Receptor-type tyrosine-protein phosphatase F-like (LOC106569653) in Salmo salar

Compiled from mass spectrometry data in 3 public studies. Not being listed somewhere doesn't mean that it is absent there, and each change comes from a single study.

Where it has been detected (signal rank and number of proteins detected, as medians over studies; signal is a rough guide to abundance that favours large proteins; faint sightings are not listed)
blood serum [#230 of 440 (1 study)]
blood plasma [#220 of 370 (1 study)]
pituitary gland [#3000 of 9400 (1 study)]
cerebellum [#3400 of 9300 (1 study)]
telencephalon [#3800 of 9700 (1 study)]
optic tectum [#3800 of 9400 (1 study)]
medulla oblongata [#4600 of 9100 (1 study)]